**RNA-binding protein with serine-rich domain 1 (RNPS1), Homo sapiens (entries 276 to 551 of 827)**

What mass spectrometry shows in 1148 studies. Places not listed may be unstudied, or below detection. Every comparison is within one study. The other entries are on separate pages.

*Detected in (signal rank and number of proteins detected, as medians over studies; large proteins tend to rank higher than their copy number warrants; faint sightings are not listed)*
teratoma: #1200 of 3400 (1 study)
pluripotent stem cell-derived neurons: #1300 of 4100 (1 study)
WaGa cells (Homo sapiens with Merkel cell polyomavirus): #1300 of 4200 (1 study)
ACHN cells: #1200 of 3400 (1 study)
monocyte-derived mature dendritic cells: #1300 of 3800 (1 study)
Ewing sarcoma xenograft tumors (Homo sapiens with Mus musculus): #1500 of 5600 (1 study)
A549 cells (Homo sapiens with Influenza A virus): #1700 of 7100 (4 studies, 1000 to 5000)
JSQ-3 cells: #1200 of 3300 (1 study)
cerebellum: #1300 of 3700 (2 studies, 920 to 1600)
CD3+ T cells: #1200 of 3100 (1 study)
HBEC3-KT cells: #1400 of 4600 (1 study)
A549 cells: #1600 of 6300 (26 studies, middle half 1000 to 2200)
Caki-1 cells: #1200 of 3400 (1 study)
BxPC-3 cells: #1200 of 3300 (3 studies)
NCI-H838 cells: #1200 of 3100 (1 study)
THP-1 cells (Homo sapiens with Semliki Forest virus): #1500 of 4900 (1 study)
UT-7 cells: #1600 of 5900 (1 study)
Hs 578T cells: #1600 of 5600 (2 studies, 1200 to 1900)
neuroblastoma cells: #1300 of 3800 (1 study)
Huh7 cells (Homo sapiens with Zika virus): #900 of 1800 (1 study)
VCaP cells: #1700 of 6300 (2 studies, 1600 to 1700)
KMS-34 cells: #1400 of 4700 (1 study)
BPH1 cells: #840 of 1600 (1 study)
dermal fibroblasts: #1600 of 5800 (7 studies, 1100 to 2600)
THP-1 cells: #1500 of 4800 (17 studies, middle half 760 to 1800)
exocrine pancreas: #1600 of 5800 (2 studies, 1300 to 1900)
H1688 cells: #990 of 2200 (1 study)
hESC-derived organoids: #1800 of 7200 (1 study)
stem cell-derived islets: #1500 of 4700 (1 study)
CHME3 cells: #1300 of 3800 (1 study)
KYSE-270 cells: #1900 of 8300 (1 study)
gingival fibroblasts (Homo sapiens with Human alphaherpesvirus 1): #1500 of 5200 (1 study)
HCC1937 cells: #1400 of 4100 (1 study)
iPSC-derived midbrain dopaminergic neurons: #1800 of 6800 (2 studies, 670 to 2900)
WM-266-4 cells: #1100 of 2500 (1 study)
SU.86.86 cells: #1900 of 7900 (1 study)
QH cells: #1300 of 3500 (1 study)
cortical organoids: #1400 of 4100 (4 studies, 710 to 3100)
HPAF-II cells: #1300 of 3800 (2 studies, 1200 to 1500)
LNCaP cells: #1700 of 6300 (5 studies, 1200 to 2200)
umbilical cord blood: #1000 of 2200 (1 study)
HK-2 cells (Homo sapiens with Severe acute respiratory syndrome coronavirus 2): #1400 of 4300 (1 study)
differentiated SH-SY5Y cells: #790 of 1300 (1 study)
HCCLM3 cells: #1700 of 5800 (1 study)
thyroid gland: #1400 of 4100 (2 studies, 620 to 2200)
SK-N-SH cells (Homo sapiens with Japanese encephalitis virus): #1200 of 3200 (1 study)
colorectal adenoma: #1600 of 5200 (2 studies, 1100 to 2000)
PNT1A cells: #1600 of 5300 (1 study)
colorectal tumor: #1700 of 6100 (3 studies, 1200 to 2600)
low-density neutrophils: #1300 of 3200 (1 study)
adipose-derived stem cells: #1200 of 3100 (1 study)
naive B cells: #1300 of 3300 (2 studies, 930 to 1600)
colorectal cancer organoids: #1800 of 6200 (3 studies, 610 to 2800)
Caki-2 cells: #1300 of 3300 (1 study)
frontal lobe: #1200 of 3000 (1 study)
breast: #1700 of 5900 (3 studies, 1100 to 3200)
HEL92.1.7 cells: #1700 of 5800 (1 study)
A549 cells (Homo sapiens with Human adenovirus C serotype 5): #1700 of 5600 (1 study)
SKOV3-IP1 cells: #1800 of 6300 (1 study)
HCT-15 cells: #1700 of 5900 (2 studies, 1400 to 2100)
induced regulatory T cells: #1300 of 3500 (1 study)
ECRF24 cells: #1300 of 3300 (1 study)
N/TERT keratinocytes: #1600 of 4700 (1 study)
skin-derived mast cells: #1500 of 4100 (1 study)
SK-N-SH cells: #1300 of 3300 (1 study)
cholangiocytes: #2000 of 7500 (1 study)
MOLT-4 cells: #1700 of 5600 (2 studies, 1400 to 2000)
OCI-AML2 cells: #1800 of 6100 (1 study)
T24 cells: #1700 of 5700 (3 studies, 1200 to 1900)
Huh7 cells (Homo sapiens with Poliovirus): #970 of 1800 (1 study)
WM239A cells: #1900 of 7200 (1 study)
low-grade serous ovarian carcinoma cell lines: #1700 of 5500 (1 study)
PC-3 and PC-3M cells: #1200 of 2600 (1 study)
skin fibroblasts: #1500 of 4500 (6 studies, 1100 to 4200)
THP-1 cells (Homo sapiens with Mycobacterium marinum): #1300 of 3100 (1 study)
myotubes: #1400 of 3700 (2 studies, 1200 to 1600)
U-87 MG cells: #2100 of 7900 (2 studies, 1600 to 2500)
A-498 cells: #1700 of 5300 (2 studies, 1200 to 2200)
pericytes: #1900 of 6500 (1 study)
A549-ACE2 cells (Homo sapiens with Severe acute respiratory syndrome coronavirus 2): #1800 of 5700 (3 studies, 1400 to 3400)
U1 cells (Homo sapiens with Human immunodeficiency virus 1): #1900 of 6400 (1 study)
MDA-MB-231 cells: #1500 of 4200 (35 studies, middle half 990 to 2100)
iPSC-derived macrophages: #1600 of 4500 (4 studies, 1100 to 2300)
liver metastasis: #2000 of 7000 (1 study)
jejunal mucosa: #1900 of 6400 (1 study)
melanoma: #2000 of 7300 (3 studies, 1400 to 4700)
monocyte-derived macrophages: #1800 of 5700 (7 studies, 450 to 3500)
prostate: #1600 of 4700 (2 studies, 1500 to 1700)
2102Ep cells: #1300 of 3200 (1 study)
MKN cells: #1100 of 2200 (1 study)
C-28/I2 cells: #1500 of 3800 (1 study)
A549-ACE2 cells (Homo sapiens with Severe acute respiratory syndrome-related coronavirus): #1800 of 5700 (1 study)
HLE-B3 cells: #1600 of 4600 (1 study)
293T cells (Homo sapiens with Severe acute respiratory syndrome coronavirus 2): #2100 of 7600 (1 study)
thoracic aorta: #2000 of 6800 (1 study)
skin: #1600 of 4700 (3 studies, 1200 to 2400)
intracellular in epithelial cells (Pseudomonas aeruginosa with Homo sapiens): #1600 of 4200 (1 study)
H1944 cells: #1200 of 2700 (1 study)
peripheral blood mononuclear cells: #1800 of 5900 (5 studies, 550 to 3400)
coronary artery endothelial cells: #1600 of 4700 (3 studies, 820 to 1800)
lung: #1800 of 5300 (6 studies, 1300 to 1900)
A1847 cells: #1600 of 4400 (1 study)
BT-549 cells: #1900 of 5900 (4 studies, 950 to 3000)
A549 cells (Homo sapiens with Severe acute respiratory syndrome coronavirus 2): #1500 of 4100 (4 studies, 1100 to 2100)
kidney: #1600 of 4500 (3 studies, 1200 to 2200)
A431/CCKBR cells: #1400 of 3500 (1 study)
small airway: #1200 of 2600 (1 study)
SK-N-BE(2) cells: #2000 of 6600 (2 studies, 1300 to 2600)
esophagus: #1700 of 4600 (4 studies, 780 to 2500)
HMEC-1 cells: #1400 of 3300 (1 study)
MAST109 cells: #2300 of 8700 (1 study)
HUVEC: #2000 of 6500 (5 studies, 580 to 2600)
KG-1a cells: #1900 of 6000 (1 study)
SK-N-SH cells (Homo sapiens with West Nile virus): #1400 of 3200 (1 study)
bronchoalveolar lavage fluid: #1700 of 4600 (1 study)
KURAMOCHI cells: #1700 of 5100 (1 study)
glioblastoma cells: #2000 of 6400 (5 studies, 1300 to 2800)
Caco-2 cells (Homo sapiens with Severe acute respiratory syndrome coronavirus 2): #1700 of 5100 (4 studies, 1500 to 2900)
Ishikawa cells: #1800 of 5400 (2 studies, 1600 to 1900)
RD cells (Homo sapiens with Enterovirus A71): #1300 of 2600 (1 study)
dermal lymphatic endothelial cells: #1700 of 4600 (1 study)
ovarian tumor: #2100 of 7300 (3 studies, 1500 to 2300)
neuroepithelial stem cells: #1400 of 3200 (1 study)
enteroids: #2000 of 6300 (1 study)
prostate tumor xenograft: #960 of 1500 (1 study)
KG-1 cells: #1900 of 6000 (1 study)
Huh7 cells (Homo sapiens with Severe acute respiratory syndrome coronavirus 2): #1900 of 5900 (2 studies, 1600 to 2200)
SIG-M5 cells: #1900 of 5800 (1 study)
RC-K8 cells: #2200 of 7800 (1 study)
bone marrow leukemic blasts: #1200 of 2200 (1 study)
A549-ACE2 cells: #1900 of 5700 (3 studies, 1500 to 3500)
COR-L24 cells: #2300 of 8500 (1 study)
SW1463 cells: #2300 of 8600 (1 study)
monocytes: #1400 of 3000 (3 studies, 870 to 1400)
Burkitt lymphoma tumor: #1800 of 4900 (1 study)
skin organoid epidermis: #2100 of 7100 (1 study)
activated CD4+ T cells: #1500 of 3400 (1 study)
epidermal keratinocytes: #1500 of 3400 (2 studies, 880 to 2100)
neural stem cells: #2300 of 8400 (2 studies, 760 to 3900)
Calu-3 cells (Homo sapiens with Severe acute respiratory syndrome coronavirus 2): #2200 of 7400 (4 studies, 560 to 3200)
epithelium overlying fibroblastic foci: #1300 of 2500 (1 study)
MKL-1 cells (Homo sapiens with Merkel cell polyomavirus): #1600 of 3900 (1 study)
tumor: #2000 of 6200 (1 study)
placenta barrier model: #2100 of 7000 (1 study)
Mono-Mac-6 cells: #2000 of 6000 (1 study)
iPS cells: #1600 of 3800 (4 studies, 1500 to 1900)
OCI-AML5 cells: #2000 of 5900 (1 study)
keratinocytes: #1600 of 4200 (5 studies, 1400 to 2000)
iPSC-derived cortical neurons: #1900 of 5500 (2 studies, 960 to 2800)
LN-229 cells: #1400 of 2900 (1 study)
ES-2 cells: #1800 of 4800 (1 study)
pancreatic islets: #2100 of 6900 (1 study)
urothelial tumor cells: #1600 of 3700 (1 study)
HFF-1 cells (Homo sapiens with Human betaherpesvirus 5): #1800 of 5100 (1 study)
PLB-985 cells: #2000 of 5900 (1 study)
olfactory bulb: #1500 of 3300 (1 study)
MDA-MB-468 cells: #1900 of 5400 (4 studies, 1200 to 2300)
OVSAHO cells: #1800 of 5000 (1 study)
MUTZ-3 cells: #1700 of 4200 (1 study)
T47D cells: #1600 of 3800 (7 studies, 900 to 2800)
urinary bladder: #1800 of 4600 (1 study)
BT-20 cells: #2000 of 6000 (2 studies, 1600 to 2500)
olfactory mucosa: #1500 of 3300 (1 study)
K029A cells: #2100 of 6600 (1 study)
bone marrow mesenchymal progenitor cells: #1500 of 3500 (1 study)
2-cell embryo: #2000 of 6100 (1 study)
AsPC-1 cells: #1700 of 4000 (3 studies, 1500 to 2100)
HFF-1 cells: #1900 of 5400 (3 studies, 1800 to 2600)
PC-3 cells: #2200 of 6900 (7 studies, 740 to 2500)
NIH:OVCAR-3 cells: #1900 of 4900 (1 study)
KCNR cells: #2500 of 8700 (1 study)
C1R cells: #1300 of 2200 (1 study)
liver sinusoidal endothelial cells: #2200 of 6800 (1 study)
Capan-2 cells: #1300 of 2400 (3 studies, 1300 to 1500)
Hep3B2.1-7 cells: #2200 of 6600 (1 study)
Ewing sarcoma cells: #2300 of 7300 (1 study)
LS1034 cells: #2400 of 7900 (1 study)
RS4;11 cells: #2000 of 5800 (1 study)
NUGC cells: #1300 of 2200 (1 study)
primary hepatocytes: #2000 of 5400 (2 studies, 1500 to 2400)
U251 cells: #2000 of 5400 (3 studies, 550 to 2300)
MM6 cells: #2100 of 5900 (1 study)
astrocytes: #1900 of 4800 (2 studies, 1600 to 2100)
iPSC-derived myoblasts: #2000 of 5700 (1 study)
U937 cells: #2100 of 5800 (5 studies, 1200 to 3500)
pancreas: #1600 of 3600 (6 studies, 440 to 1900)
PL-21 cells: #2000 of 5700 (1 study)
cortical neurons: #1300 of 2200 (1 study)
lung tumor: #2000 of 5300 (2 studies, 1200 to 2700)
ML-2 cells: #2100 of 5800 (1 study)
midbrain organoids: #1300 of 2500 (1 study)
SK-N-SH cells (Homo sapiens with Severe acute respiratory syndrome coronavirus 2): #1800 of 4600 (1 study)
organotypic epidermis: #2200 of 6700 (1 study)
cultured breast cell line: #2300 of 6900 (1 study)
head and neck squamous cell carcinoma tumor: #2600 of 9200 (1 study)
KGN cells: #1800 of 4100 (3 studies, 1500 to 1900)
GAMG cells: #2300 of 7000 (2 studies, 1600 to 3000)
cancer-associated fibroblasts: #2300 of 6700 (2 studies, 550 to 4000)
pelvis bone marrow: #2000 of 5500 (1 study)
hTERT RPE-1 cells: #2400 of 7800 (2 studies, 1100 to 3800)
OMM2.5 cells: #1600 of 3400 (1 study)
ChiPS4 cells: #1700 of 3900 (1 study)
OV81.2 cells: #2400 of 7200 (1 study)
blood neutrophils: #1700 of 3900 (8 studies, middle half 1400 to 1900)
OECM-1 cells: #2300 of 6700 (1 study)
epithelial cells: #1500 of 2900 (1 study)
honeycomb cyst airway: #1700 of 3500 (1 study)
A549 cells (Homo sapiens with Influenza B virus): #2100 of 5300 (1 study)
HFFF-TERT fibroblasts (Homo sapiens with human cytomegalovirus): #2100 of 5800 (1 study)
iPSC-derived microglia: #2300 of 6700 (2 studies, 1100 to 3500)
dentate gyrus: #2000 of 4900 (1 study)
HPAC cells: #1400 of 2400 (1 study)
stem cell-derived cardiomyocyte aggregates: #1800 of 4000 (1 study)
UM-UC-3 cells: #1800 of 4100 (2 studies, 1700 to 2000)
Kasumi-1 cells: #2200 of 5900 (1 study)
vertebra: #2200 of 5700 (1 study)
H226 cells: #1600 of 3100 (1 study)
osteosarcoma cells: #2400 of 7100 (1 study)
HPDE cells: #1400 of 2500 (1 study)
EOL-1 cells: #2200 of 5900 (1 study)
cervical squamous cell carcinoma cells: #2300 of 6300 (1 study)
Mast97 cells: #2700 of 8700 (1 study)
TT cells: #2600 of 8100 (1 study)
SQ20B cells: #1600 of 3200 (1 study)
SD-1 cells: #2200 of 5700 (1 study)
skeletal muscle: #2000 of 4700 (3 studies, 1900 to 2300)
HEK293T cells (Homo sapiens with Severe acute respiratory syndrome coronavirus 2): #2100 of 5200 (1 study)
SNU-C5 cells (Homo sapiens with Escherichia coli): #2800 of 9100 (1 study)
DAOY cells: #2300 of 5900 (2 studies, 1600 to 2900)
JeKo-1 cells: #2200 of 5500 (1 study)
PL45 cells: #1500 of 2500 (1 study)
Hs 766T cells: #1500 of 2700 (1 study)
meibomian gland carcinoma cells: #1800 of 3800 (1 study)
SGBS preadipocytes: #1500 of 2600 (1 study)
stratum corneum: #1800 of 3500 (1 study)
Huh7 cells (Homo sapiens with MERS coronavirus): #2500 of 6900 (1 study)
pheochromocytoma cells: #1800 of 3600 (1 study)
pancreatic duct-like organoids: #2200 of 5200 (2 studies, 1500 to 2900)
LM2 cells: #2600 of 7400 (1 study)
iPSC-derived astrocytes (Homo sapiens with JC polyomavirus): #2600 of 7600 (1 study)
triple-negative breast cancer cells: #1400 of 2300 (1 study)
ovarian carcinoma: #2000 of 4400 (1 study)
lung microvascular endothelial cells: #2100 of 4600 (1 study)
SNU-C5 cells: #2700 of 8000 (1 study)
KBM-7 cells: #2600 of 7500 (1 study)
OCI-Ly1 cells: #2700 of 7900 (1 study)
differentiated neurons: #1700 of 3200 (1 study)
SUIT-2 cells: #1500 of 2500 (1 study)
vertebra bone marrow: #2300 of 5400 (1 study)
iPSC-derived neural cells: #2800 of 8300 (1 study)
H1792 cells: #1600 of 2900 (1 study)
synovial fibroblasts: #2000 of 4100 (2 studies, 1000 to 2900)
colon goblet cells: #2500 of 6800 (1 study)
craniopharyngioma: #1900 of 3600 (1 study)
heart: #2000 of 4200 (3 studies, 1900 to 2900)
nasal epithelium ALI culture (Homo sapiens with Severe acute respiratory syndrome coronavirus 2): #2000 of 4300 (1 study)
bone marrow plasma cells: #2200 of 4900 (2 studies, 1500 to 2900)
SKM-1 cells: #2400 of 6000 (1 study)
bone marrow mesenchymal stromal cells: #2200 of 4800 (2 studies, 1400 to 2900)
SiHa cells (Homo sapiens with Human papillomavirus type 16): #2000 of 3900 (1 study)
nasal epithelium ALI culture: #2100 of 4300 (1 study)
glioblastoma tumor: #1800 of 3100 (1 study)
AC16 cells (Homo sapiens with Severe acute respiratory syndrome coronavirus 2): #2100 of 4400 (1 study)
JJN-3 cells: #2900 of 8400 (1 study)
circulating osteoprogenitor cells: #1700 of 2900 (1 study)
alveolar type 2 epithelial cells: #1600 of 2600 (1 study)
skull: #2100 of 4200 (2 studies, 1800 to 2400)
SW480 and SW620 cells: #1900 of 3700 (1 study)
giant cell tumor of bone cells: #2700 of 7000 (1 study)
143B cells: #2200 of 4500 (1 study)
A549 cells (Homo sapiens with Simian adenovirus Y25 with Severe acute respiratory syndrome coronavirus 2): #2600 of 6400 (1 study)
high-grade glioma: #2200 of 4600 (1 study)
Flp-In T-REx 293 cells: #3000 of 8300 (1 study)
brain microvascular endothelial cells: #2300 of 4900 (5 studies, 1100 to 2700)
mesenchymal stem cells: #2200 of 4800 (4 studies, 820 to 4200)
lentoid bodies: #3000 of 8700 (1 study)